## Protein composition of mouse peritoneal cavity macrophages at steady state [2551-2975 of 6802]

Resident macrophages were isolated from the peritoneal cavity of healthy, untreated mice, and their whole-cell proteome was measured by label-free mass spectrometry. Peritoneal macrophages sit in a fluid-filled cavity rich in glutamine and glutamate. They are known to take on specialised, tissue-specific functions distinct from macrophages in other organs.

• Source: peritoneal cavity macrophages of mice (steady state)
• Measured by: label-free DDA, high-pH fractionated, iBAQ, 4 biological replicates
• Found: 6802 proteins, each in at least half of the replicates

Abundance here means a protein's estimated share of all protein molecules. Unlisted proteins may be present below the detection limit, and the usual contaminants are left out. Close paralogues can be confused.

symbol	name	amount (ppm)	found_in
Scly	Selenocysteine lyase	22	4/4
Daglb	Diacylglycerol lipase-beta	22	4/4
Cpsf7	Cleavage and polyadenylation specificity factor subunit 7	22	4/4
Rock2	Rho-associated protein kinase 2	22	4/4
Ubxn4	UBX domain-containing protein 4	22	4/4
Pef1	Peflin	22	4/4
Ahsg	Alpha-2-HS-glycoprotein	22	4/4
Myo18a	Unconventional myosin-XVIIIa	22	4/4
Ncoa5	Nuclear receptor coactivator 5	21	4/4
Glmp	Glycosylated lysosomal membrane protein	21	4/4
Vti1a	Vesicle transport through interaction with t-SNAREs homolog 1A	21	4/4
Pin4	Peptidyl-prolyl cis-trans isomerase NIMA-interacting 4	21	4/4
Grcc10	Protein C10	21	4/4
Pes1	Pescadillo homolog	21	4/4
Serinc3	Serine incorporator 3	21	4/4
Cherp	Calcium homeostasis endoplasmic reticulum protein	21	4/4
Cmah	Cytidine monophosphate-N-acetylneuraminic acid hydroxylase	21	4/4
Ntpcr	Cancer-related nucleoside-triphosphatase homolog	21	4/4
Pnpt1	Polyribonucleotide nucleotidyltransferase 1, mitochondrial	21	4/4
Bcap29	B-cell receptor-associated protein 29	21	4/4
Coa3	Cytochrome c oxidase assembly factor 3 homolog, mitochondrial	21	4/4
Galnt2	Polypeptide N-acetylgalactosaminyltransferase 2	21	4/4
Cdk5rap3	CDK5 regulatory subunit-associated protein 3	21	4/4
Bmp2k	BMP-2-inducible protein kinase	21	4/4
Slc49a4	Solute carrier family 49 member 4	21	4/4
Rasa3	Ras GTPase-activating protein 3	21	4/4
Sptlc2	Serine palmitoyltransferase 2	21	4/4
Mtx1	Metaxin-1	21	4/4
Myo1e	Unconventional myosin-Ie	21	4/4
Nup205	Nucleoporin 205	21	4/4
Nfkb1	Nuclear factor NF-kappa-B p105 subunit	21	4/4
Nit1	Deaminated glutathione amidase	21	4/4
Pds5b	Sister chromatid cohesion protein PDS5 homolog B	21	4/4
Cps1	Carbamoyl-phosphate synthase [ammonia], mitochondrial	21	4/4
Stx16	Syntaxin-16	21	4/4
Zfand6	AN1-type zinc finger protein 6	21	4/4
Arsa	Arylsulfatase A	21	4/4
Yy1	Transcriptional repressor protein YY1	21	4/4
Sgsh	Heparan N-sulfatase	21	4/4
Zc3h15	Zinc finger CCCH domain-containing protein 15	21	4/4
Ppme1	Protein phosphatase methylesterase 1	21	4/4
Evl	Ena/VASP-like protein	21	4/4
Abcd1	ATP-binding cassette sub-family D member 1	21	4/4
Amdhd2	N-acetylglucosamine-6-phosphate deacetylase	21	4/4
Cdc73	Parafibromin	21	4/4
Bcas2	Pre-mRNA-splicing factor SPF27	21	4/4
Rdh14	Retinol dehydrogenase 14	21	4/4
Hmbs	Porphobilinogen deaminase	21	4/4
Bcl2l13	Bcl-2-like protein 13	21	4/4
Clip1	CAP-Gly domain-containing linker protein 1	21	4/4
Tpk1	Thiamine pyrophosphokinase 1	21	4/4
Emilin1	EMILIN-1	21	4/4
Ciao2a	Cytosolic iron-sulfur assembly component 2A	21	4/4
Arhgef2	Rho guanine nucleotide exchange factor 2	20	4/4
Ccar1	Cell division cycle and apoptosis regulator protein 1	20	4/4
Cfb	Complement factor B	20	4/4
Man1a1	Mannosyl-oligosaccharide 1,2-alpha-mannosidase IA	20	4/4
Mcee	Methylmalonyl-CoA epimerase, mitochondrial	20	4/4
Riox1	Ribosomal oxygenase 1	20	4/4
Stam2	Signal transducing adapter molecule 2	20	4/4
Cars1	Cysteine--tRNA ligase, cytoplasmic	20	4/4
Sec24b	SEC24 homolog B, COPII coat complex component	20	4/4
Pilrb2	Paired immunoglobulin-like type 2 receptor beta-2	20	4/4
Tmem192	Transmembrane protein 192	20	4/4
Ppil3	Peptidyl-prolyl cis-trans isomerase-like 3	20	4/4
Rmdn3	Regulator of microtubule dynamics protein 3	20	4/4
Mef2d	Myocyte-specific enhancer factor 2D	20	4/4
Srpra	Signal recognition particle receptor subunit alpha	20	4/4
Hypk	Huntingtin-interacting protein K	20	4/4
Triobp	TRIO and F-actin-binding protein	20	4/4
Mtss1	Protein MTSS 1	20	4/4
Prrc1	Protein PRRC1	20	4/4
Emc10	ER membrane protein complex subunit 10	20	4/4
Psmf1	Proteasome inhibitor PI31 subunit	20	4/4
Mfap1	Microfibrillar-associated protein 1	20	4/4
Smarca4	SWI/SNF-related matrix-associated actin-dependent regulator of chromatin subfamily A member 4	20	4/4
St3gal4	CMP-N-acetylneuraminate-beta-galactosamide-alpha-2,3-sialyltransferase 4	20	4/4
Xpnpep1	Xaa-Pro aminopeptidase 1	20	4/4
Drg2	Developmentally-regulated GTP-binding protein 2	20	4/4
Timm29	Mitochondrial import inner membrane translocase subunit Tim29	20	4/4
Cstf1	Cleavage stimulation factor subunit 1	20	4/4
Cnbp	CCHC-type zinc finger nucleic acid binding protein	20	4/4
Tsc22d4	TSC22 domain family protein 4	20	4/4
Q6PIU9	Uncharacterized protein FLJ45252 homolog	20	4/4
Nasp	Nuclear autoantigenic sperm protein	20	4/4
Brox	BRO1 domain-containing protein BROX	20	4/4
Rabgap1	Rab GTPase-activating protein 1	20	4/4
Fam151b	Protein FAM151B	20	4/4
Tmem104	Transmembrane protein 104	20	4/4
Ddah2	Putative hydrolase DDAH2	20	4/4
Abhd16a	Phosphatidylserine lipase ABHD16A	20	4/4
Aldh1l1	Cytosolic 10-formyltetrahydrofolate dehydrogenase	20	4/4
Sphk2	Sphingosine kinase 2	20	4/4
Gmds	GDP-mannose 4,6 dehydratase	20	4/4
Sp1	Transcription factor Sp1	20	4/4
Dtd2	D-aminoacyl-tRNA deacylase 2	20	4/4
Nt5c2	Cytosolic purine 5'-nucleotidase	20	4/4
F10	Coagulation factor X	20	4/4
Rbm17	Splicing factor 45	20	4/4
Phax	Phosphorylated adapter RNA export protein	20	4/4
Ypel5	Protein yippee-like 5	20	4/4
Flii	Protein flightless-1 homolog	20	4/4
Bacc1	BPTF-associated chromatin complex component 1	20	4/4
Mospd2	Motile sperm domain-containing protein 2	20	4/4
Dnase2	Deoxyribonuclease-2-alpha	20	4/4
Pofut2	GDP-fucose protein O-fucosyltransferase 2	20	4/4
Rtn1	Reticulon-1	20	3/4
Zeb2	Zinc finger E-box-binding homeobox 2	20	4/4
Chmp2a	Charged multivesicular body protein 2a	20	4/4
Uck1	Uridine-cytidine kinase 1	19	4/4
Tlr7	Toll-like receptor 7	19	4/4
Rftn1	Raftlin	19	4/4
Armc1	Armadillo repeat-containing protein 1	19	4/4
Mafg	Transcription factor MafG	19	4/4
Niban1	Protein Niban 1	19	4/4
Ppt2	Lysosomal thioesterase PPT2	19	4/4
Dcaf7	DDB1- and CUL4-associated factor 7	19	4/4
FRRS1	Ferric-chelate reductase 1	19	4/4
Nudt16l1	Tudor-interacting repair regulator protein	19	4/4
Nup35	Nucleoporin NUP35	19	4/4
Odr4	Protein odr-4 homolog	19	4/4
Isoc2a	Isochorismatase domain-containing protein 2A	19	4/4
Ttc1	Tetratricopeptide repeat protein 1	19	4/4
Zdhhc20	Palmitoyltransferase ZDHHC20	19	4/4
Becn1	Beclin-1	19	4/4
Golga7	Golgin subfamily A member 7	19	4/4
Bag1	BAG family molecular chaperone regulator 1	19	4/4
Dcun1d1	DCN1-like protein 1	19	4/4
Aga	N(4)-(beta-N-acetylglucosaminyl)-L-asparaginase	19	4/4
Npl	N-acetylneuraminate lyase	19	4/4
9930111J21Rik1	RIKEN cDNA 9930111J21 gene 1	19	4/4
Spryd4	SPRY domain-containing protein 4	19	4/4
Cul1	Cullin-1	19	4/4
Polr2d	DNA-directed RNA polymerase II subunit RPB4	19	4/4
Mtmr6	Phosphatidylinositol-3,5-bisphosphate 3-phosphatase MTMR6	19	4/4
Clcc1	Chloride channel CLIC-like protein 1	19	4/4
Ampd2	AMP deaminase 2	19	4/4
Rexo2	Oligoribonuclease, mitochondrial	19	4/4
Alg5	Dolichyl-phosphate beta-glucosyltransferase	19	4/4
Tmem160	Transmembrane protein 160	19	4/4
Pds5a	Sister chromatid cohesion protein PDS5 homolog A	19	4/4
Agpat4	1-acyl-sn-glycerol-3-phosphate acyltransferase delta	19	4/4
Sdf4	45 kDa calcium-binding protein	19	4/4
Tfam	Transcription factor A, mitochondrial	19	4/4
Wdr12	Ribosome biogenesis protein WDR12	19	4/4
Apoc1	Apolipoprotein C-I	19	4/4
Nat2	Arylamine N-acetyltransferase 2	19	4/4
Ptpmt1	Phosphatidylglycerophosphatase and protein-tyrosine phosphatase 1	19	4/4
Dera	Deoxyribose-phosphate aldolase	19	4/4
Selenos	Selenoprotein S	19	4/4
Golga5	Golgin subfamily A member 5	19	4/4
Babam1	BRISC and BRCA1-A complex member 1	19	4/4
Mbd2	Methyl-CpG-binding domain protein 2	19	4/4
Ptpre	Receptor-type tyrosine-protein phosphatase epsilon	18	4/4
Serpinb9b	R86	18	4/4
Pfas	Phosphoribosylformylglycinamidine synthase	18	4/4
Reep3	Receptor expression-enhancing protein 3	18	4/4
Fubp3	Far upstream element (FUSE) binding protein 3	18	4/4
Comtd1	Catechol O-methyltransferase domain-containing protein 1	18	4/4
Itch	E3 ubiquitin-protein ligase Itchy	18	4/4
Jagn1	Protein jagunal homolog 1	18	4/4
Snrpf	Small nuclear ribonucleoprotein F	18	4/4
Nup133	Nuclear pore complex protein Nup133	18	4/4
Synj1	Synaptojanin-1	18	4/4
Vps51	Vacuolar protein sorting-associated protein 51 homolog	18	4/4
Timm17b	Mitochondrial import inner membrane translocase subunit Tim17-B	18	4/4
Sun1	SUN domain-containing protein 1	18	4/4
Atxn7l3b	Ataxin-7-like protein 3B	18	4/4
Hmgb3	High mobility group protein B3	18	4/4
Tp53rkb	EKC/KEOPS complex subunit Tp53rkb	18	4/4
Ppp1r2	Protein phosphatase inhibitor 2	18	4/4
Dis3	Exosome complex exonuclease RRP44	18	4/4
Llph	Protein LLP homolog	18	4/4
Eif2b1	Translation initiation factor eIF2B subunit alpha	18	4/4
Aspscr1	Tether containing UBX domain for GLUT4	18	4/4
Wdr11	WD repeat-containing protein 11	18	4/4
Ate1	Arginyl-tRNA--protein transferase 1	18	4/4
Raver1	Ribonucleoprotein PTB-binding 1	18	4/4
Nup85	Nuclear pore complex protein Nup85	18	4/4
Nedd4	E3 ubiquitin-protein ligase NEDD4	18	4/4
Sike1	Suppressor of IKBKE 1	18	4/4
Rbms1	RNA-binding motif, single-stranded-interacting protein 1	18	4/4
Thumpd3	tRNA (guanine(6)-N(2))-methyltransferase THUMP3	18	4/4
Zc3hav1	Zinc finger CCCH-type antiviral protein 1	18	4/4
Dnajc9	DnaJ homolog subfamily C member 9	18	4/4
Ppp2r5d	Serine/threonine-protein phosphatase 2A 56 kDa regulatory subunit	18	4/4
Nr3c1	Glucocorticoid receptor	18	4/4
Arhgap15	Rho GTPase-activating protein 15	18	4/4
Larp1	La-related protein 1	18	4/4
Itga4	Integrin alpha-4	18	4/4
Poglut1	Protein O-glucosyltransferase 1	18	4/4
Plrg1	Pleiotropic regulator 1	18	4/4
Ttc9c	Tetratricopeptide repeat protein 9C	18	4/4
Ebna1bp2	Probable rRNA-processing protein EBP2	18	4/4
Pofut1	GDP-fucose protein O-fucosyltransferase 1	18	4/4
Aup1	Lipid droplet-regulating VLDL assembly factor AUP1	18	4/4
Iba57	Iron-sulfur cluster assembly factor IBA57, mitochondrial	18	4/4
Aven	Cell death regulator Aven	18	4/4
Dusp22	Dual specificity protein phosphatase 22	18	4/4
Kctd12b	Potassium channel tetramerisation domain containing 12b	18	4/4
Timm23	Mitochondrial import inner membrane translocase subunit Tim23	18	4/4
Ube2g1	Ubiquitin-conjugating enzyme E2 G1	18	4/4
Rcor1	REST corepressor 1	18	4/4
Rpp30	Ribonuclease P protein subunit p30	18	4/4
Ssna1	Microtubule nucleation factor SSNA1	18	4/4
Ncbp2as2	Ncbp2 antisense 2 (head to head)	18	4/4
Gipc1	PDZ domain-containing protein GIPC1	18	4/4
Nifk	MKI67 FHA domain-interacting nucleolar phosphoprotein	18	4/4
Rassf4	Ras association domain-containing protein 4	18	4/4
Ufd1	Ubiquitin recognition factor in ER-associated degradation protein 1	18	4/4
Nif3l1	NIF3-like protein 1	18	4/4
Appl1	DCC-interacting protein 13-alpha	18	4/4
Tbcel	Tubulin-specific chaperone cofactor E-like protein	18	4/4
Ppie	Peptidyl-prolyl cis-trans isomerase E	18	4/4
Ogfr	Opioid growth factor receptor	18	4/4
Psmg1	Proteasome assembly chaperone 1	18	4/4
Mmgt1	ER membrane protein complex subunit 5	18	4/4
Apobec1	C->U-editing enzyme APOBEC-1	18	4/4
Cdc26	Anaphase-promoting complex subunit CDC26	18	4/4
Gon7	EKC/KEOPS complex subunit GON7	18	4/4
Wbp11	WW domain-binding protein 11	18	4/4
Sel1l	Protein sel-1 homolog 1	18	4/4
Ccdc9	Coiled-coil domain-containing protein 9	18	4/4
Prrc2c	Protein PRRC2C	17	4/4
Rfxap	Regulatory factor X-associated protein	17	4/4
Rab29	Ras-related protein Rab-7L1	17	4/4
Mccc1	Methylcrotonoyl-CoA carboxylase subunit alpha, mitochondrial	17	4/4
Uba6	Ubiquitin-like modifier-activating enzyme 6	17	4/4
Gnl3	Guanine nucleotide-binding protein-like 3	17	4/4
Abhd11	sn-1-specific diacylglycerol lipase ABHD11	17	4/4
Acp2	Lysosomal acid phosphatase	17	4/4
Nfia	Nuclear factor 1 A-type	17	4/4
Myl10	Myosin regulatory light chain 10	17	3/4
Cul5	Cullin-5	17	4/4
Pex19	Peroxisomal biogenesis factor 19	17	4/4
Stx5	Syntaxin-5	17	4/4
Dtx3l	E3 ubiquitin-protein ligase DTX3L	17	4/4
Thyn1	Thymocyte nuclear protein 1	17	4/4
Ahcyl1	S-adenosylhomocysteine hydrolase-like protein 1	17	4/4
Ptpro	Receptor-type tyrosine-protein phosphatase O	17	4/4
Zranb2	Zinc finger Ran-binding domain-containing protein 2	17	4/4
Lage3	EKC/KEOPS complex subunit Lage3	17	4/4
Vps36	Vacuolar protein-sorting-associated protein 36	17	4/4
Nup37	Nucleoporin Nup37	17	4/4
Sardh	Sarcosine dehydrogenase, mitochondrial	17	4/4
Lilrb4a	Leukocyte immunoglobulin-like receptor subfamily B member 4A	17	4/4
Ube3a	Ubiquitin-protein ligase E3A	17	4/4
Osbpl11	Oxysterol-binding protein-related protein 11	17	4/4
Mfsd1	Lysosomal dipeptide transporter MFSD1	17	4/4
Nup43	Nucleoporin Nup43	17	4/4
P2rx7	P2X purinoceptor 7	17	4/4
Eif2b5	Translation initiation factor eIF2B subunit epsilon	17	4/4
Msrb2	Methionine-R-sulfoxide reductase B2, mitochondrial	17	4/4
Nolc1	Nucleolar and coiled-body phosphoprotein 1	17	4/4
Lrrfip2	Leucine-rich repeat flightless-interacting protein 2	17	4/4
Srrm2	Serine/arginine repetitive matrix protein 2	17	4/4
Ppat	Amidophosphoribosyltransferase	17	4/4
Pag1	Phosphoprotein associated with glycosphingolipid-enriched microdomains 1	17	4/4
Sp3	Transcription factor Sp3	17	4/4
Cdkn2aip	CDKN2A-interacting protein	17	4/4
Mapk9	Mitogen-activated protein kinase 9	17	4/4
Pex14	Peroxisomal membrane protein PEX14	17	4/4
Wdr37	WD repeat-containing protein 37	17	4/4
H2bu2/H2bc26/H2bc21	H2B.U histone 2	17	4/4
Cpox	Oxygen-dependent coproporphyrinogen-III oxidase, mitochondrial	17	4/4
Eef1e1	Eukaryotic translation elongation factor 1 epsilon-1	17	4/4
Tubg1/Tubg2	Tubulin gamma-1 chain	17	4/4
Ighg2b	Immunoglobulin heavy constant gamma 2B	17	4/4
Slc25a10	Mitochondrial dicarboxylate carrier	17	4/4
Hspbap1	HSPB1-associated protein 1	17	4/4
Rai14	Ankycorbin	17	4/4
Tgtp1	T-cell-specific guanine nucleotide triphosphate-binding protein 1	17	4/4
Poglut3	Protein O-glucosyltransferase 3	17	4/4
Tspan31	Tetraspanin-31	17	4/4
Ppp2r5e	Serine/threonine-protein phosphatase 2A 56 kDa regulatory subunit epsilon isoform	17	4/4
Ilkap	Integrin-linked kinase-associated serine/threonine phosphatase 2C	17	4/4
Aprt	Adenine phosphoribosyltransferase	17	4/4
Tbl1x	F-box-like/WD repeat-containing protein TBL1X	17	4/4
Slc25a22	Mitochondrial glutamate carrier 1	17	4/4
Hck	Tyrosine-protein kinase HCK	17	4/4
Hspa14	Heat shock 70 kDa protein 14	17	4/4
Timm22	Mitochondrial import inner membrane translocase subunit Tim22	17	4/4
Chid1	Chitinase domain-containing protein 1	17	4/4
Naip2	Baculoviral IAP repeat-containing protein 1b	17	4/4
Trim12c	Tripartite motif-containing 12C	17	4/4
Metap1	Methionine aminopeptidase 1	17	4/4
Wdfy4	WD repeat- and FYVE domain-containing protein 4	17	4/4
Dpf2	Zinc finger protein ubi-d4	17	4/4
Pde12	2',5'-phosphodiesterase 12	17	4/4
Ptpra	Receptor-type tyrosine-protein phosphatase alpha	17	4/4
Rel	Proto-oncogene c-Rel	17	4/4
Syap1	Synapse-associated protein 1	17	4/4
Usp8	Ubiquitin carboxyl-terminal hydrolase 8	17	4/4
Mtnd4	NADH-ubiquinone oxidoreductase chain 4	17	4/4
Rnaseh2b	Ribonuclease H2 subunit B	16	4/4
Lgals8	Galectin-8	16	4/4
Acad10	Acyl-CoA dehydrogenase family member 10	16	4/4
Pip4p2	Type 2 phosphatidylinositol 4,5-bisphosphate 4-phosphatase	16	4/4
Cirbp	Cold-inducible RNA-binding protein	16	4/4
Fip1l1	Pre-mRNA 3'-end-processing factor FIP1	16	4/4
Arid1a	AT-rich interactive domain-containing protein 1A	16	4/4
Ogt	UDP-N-acetylglucosamine--peptide N-acetylglucosaminyltransferase 110 kDa subunit	16	4/4
Ddx42	ATP-dependent RNA helicase DDX42	16	4/4
Ppp1r8	Nuclear inhibitor of protein phosphatase 1	16	4/4
Gatad2b	Transcriptional repressor p66-beta	16	4/4
RtcA	RNA 3'-terminal phosphate cyclase	16	4/4
Rbm42	RNA-binding protein 42	16	4/4
Pld3	5'-3' exonuclease PLD3	16	4/4
Rcn1	Reticulocalbin-1	16	4/4
Kpna1	Importin subunit alpha-5	16	4/4
Rps19bp1	Active regulator of SIRT1	16	4/4
Rit1	GTP-binding protein Rit1	16	4/4
Bclaf1	Bcl-2-associated transcription factor 1	16	4/4
Fdx2	Ferredoxin-2, mitochondrial	16	4/4
Sephs2	Selenide, water dikinase 2	16	4/4
Tmem126a	Transmembrane protein 126A	16	4/4
Ces1c	Carboxylesterase 1C	16	4/4
Bckdhb	2-oxoisovalerate dehydrogenase subunit beta, mitochondrial	16	4/4
Gm20441	glutathione transferase	16	4/4
Ppp4r1	Serine/threonine-protein phosphatase 4 regulatory subunit 1	16	4/4
Septin8	Septin-8	16	4/4
Rnf213	E3 ubiquitin-protein ligase RNF213	16	4/4
Snrnp40	U5 small nuclear ribonucleoprotein 40 kDa protein	16	4/4
Eif4g3	Eukaryotic translation initiation factor 4 gamma 3	16	4/4
Pdk1	[Pyruvate dehydrogenase (acetyl-transferring)] kinase isozyme 1, mitochondrial	16	4/4
Gcdh	Glutaryl-CoA dehydrogenase, mitochondrial	16	4/4
Mtr	Methionine synthase	16	4/4
Zng1	Zinc-regulated GTPase metalloprotein activator 1	16	4/4
Fez2	Fasciculation and elongation protein zeta-2	16	4/4
Ric8a	Chaperone Ric-8A	16	4/4
Sppl2a	Signal peptide peptidase-like 2A	16	4/4
Bcl7c	B-cell CLL/lymphoma 7 protein family member C	16	4/4
Nme4	Nucleoside diphosphate kinase, mitochondrial	16	4/4
Usp39	Ubiquitin carboxyl-terminal hydrolase 39	16	4/4
Csrp1	Cysteine and glycine-rich protein 1	16	4/4
Spag7	Sperm-associated antigen 7	16	4/4
Mlycd	Malonyl-CoA decarboxylase, mitochondrial	16	4/4
Acat2	Acetyl-CoA acetyltransferase, cytosolic	16	4/4
Mak16	Protein MAK16 homolog	16	4/4
Arfgap1	ADP-ribosylation factor GTPase-activating protein 1	16	4/4
Tor1aip2	Torsin-1A-interacting protein 2	16	4/4
Polr1c	DNA-directed RNA polymerases I and III subunit RPAC1	16	4/4
Bles03	UPF0696 protein C11orf68 homolog	16	4/4
Syf2	Pre-mRNA-splicing factor SYF2	16	4/4
Txlna	Alpha-taxilin	16	4/4
Pros1	Vitamin K-dependent protein S	16	4/4
Slc9a9	Sodium/hydrogen exchanger 9	16	4/4
Nhsl2	NHS-like protein 2	16	4/4
Gcn1	Stalled ribosome sensor GCN1	16	4/4
Eif2b4	Translation initiation factor eIF2B subunit delta	16	4/4
Romo1	Reactive oxygen species modulator 1	16	4/4
Mccc2	Methylcrotonoyl-CoA carboxylase beta chain, mitochondrial	16	4/4
Sort1	Sortilin	16	4/4
Cd86	T-lymphocyte activation antigen CD86	16	4/4
Eefsec	Selenocysteine-specific elongation factor	16	4/4
Ap1s1	AP-1 complex subunit sigma-1A	16	4/4
Mrpl40	Large ribosomal subunit protein mL40	16	4/4
Pqbp1	Polyglutamine-binding protein 1	16	4/4
Ikzf1	DNA-binding protein Ikaros	16	4/4
Syngr1	Synaptogyrin-1	16	4/4
Asap1	Arf-GAP with SH3 domain, ANK repeat and PH domain-containing protein 1	16	4/4
Exosc10	Exosome complex component 10	16	4/4
Rarres2	Retinoic acid receptor responder protein 2	16	4/4
Nup214	Nuclear pore complex protein Nup214	16	4/4
Snx30	Sorting nexin-30	16	4/4
Prmt5	Protein arginine N-methyltransferase 5	16	4/4
Rpe	Ribulose-phosphate 3-epimerase	16	4/4
Araf	Serine/threonine-protein kinase A-Raf	16	4/4
Polr2a	DNA-directed RNA polymerase II subunit RPB1	15	4/4
Pcyox1l	Prenylcysteine oxidase 1-like	15	4/4
Golga3	Golgin subfamily A member 3	15	4/4
Wdr18	WD repeat-containing protein 18	15	4/4
Meaf6	Chromatin modification-related protein MEAF6	15	4/4
Aldh1a2	Retinal dehydrogenase 2	15	4/4
Thtpa	Thiamine-triphosphatase	15	4/4
Psen1	Presenilin-1	15	4/4
Gaa	Lysosomal alpha-glucosidase	15	4/4
Ctnnbl1	Beta-catenin-like protein 1	15	4/4
Prpf38b	Pre-mRNA-splicing factor 38B	15	4/4
Pex5	Peroxisomal targeting signal 1 receptor	15	4/4
Cept1	Choline/ethanolaminephosphotransferase 1	15	4/4
Gfm1	Elongation factor G, mitochondrial	15	4/4
Enpp4	Bis(5'-adenosyl)-triphosphatase enpp4	15	4/4
Krr1	KRR1 small subunit processome component homolog	15	4/4
Nagpa	N-acetylglucosamine-1-phosphodiester alpha-N-acetylglucosaminidase	15	4/4
Exoc6b	Exocyst complex component 6B	15	4/4
Eif4e3	Eukaryotic translation initiation factor 4E type 3	15	4/4
Sumf2	Inactive C-alpha-formylglycine-generating enzyme 2	15	4/4
Vwa8	von Willebrand factor A domain-containing protein 8	15	4/4
Cnot1	CCR4-NOT transcription complex subunit 1	15	4/4
Igf1	Insulin-like growth factor 1	15	4/4
Pomk	Protein O-mannose kinase	15	4/4
Max	Protein max	15	4/4
Cnot3	CCR4-NOT transcription complex subunit 3	15	4/4
Tmx4	Thioredoxin-related transmembrane protein 4	15	4/4
Slc35b2	Adenosine 3'-phospho 5'-phosphosulfate transporter 1	15	4/4
Fn3krp	Ketosamine-3-kinase	15	4/4
Phf11	PHD finger protein 11	15	4/4
Camkk2	Calcium/calmodulin-dependent protein kinase kinase 2	15	4/4
Hspa13	Heat shock 70 kDa protein 13	15	4/4
Psat1	Phosphoserine aminotransferase	15	4/4
Morf4l1	Mortality factor 4-like protein 1	15	4/4
Dpp9	Dipeptidyl peptidase 9	15	4/4
Dlg1	Disks large homolog 1	15	4/4
Plbd1	Phospholipase B-like 1	15	4/4
Pin1	Peptidyl-prolyl cis-trans isomerase NIMA-interacting 1	15	4/4
Sowahc	Ankyrin repeat domain-containing protein SOWAHC	15	4/4
Csnk1a1	Casein kinase I isoform alpha	15	4/4
Cc2d1b	Coiled-coil and C2 domain-containing protein 1B	15	4/4
Nup210	Nuclear pore membrane glycoprotein 210	15	4/4
Stard5	StAR-related lipid transfer protein 5	15	4/4
Wbp2	WW domain-binding protein 2	15	4/4
Lyrm4	LYR motif-containing protein 4	15	4/4
Ccdc90b	Coiled-coil domain-containing protein 90B, mitochondrial	15	4/4
Smarcb1	SWI/SNF-related matrix-associated actin-dependent regulator of chromatin subfamily B member 1	15	4/4
Fgd3	FYVE, RhoGEF and PH domain-containing protein 3	15	4/4
Trappc2	Trafficking protein particle complex subunit 2	15	4/4
Pus1	Pseudouridylate synthase 1 homolog	15	4/4
Slc29a3	Equilibrative nucleoside transporter 3	15	4/4
Gphn	Gephyrin	15	4/4
Nup107	Nuclear pore complex protein Nup107	15	4/4
Dcaf8	DDB1- and CUL4-associated factor 8	15	4/4
Papss1	Bifunctional 3'-phosphoadenosine 5'-phosphosulfate synthase 1	15	4/4
Prp4k	Serine/threonine-protein kinase PRP4 homolog	15	4/4
Ctdsp1	Carboxy-terminal domain RNA polymerase II polypeptide A small phosphatase 1	15	4/4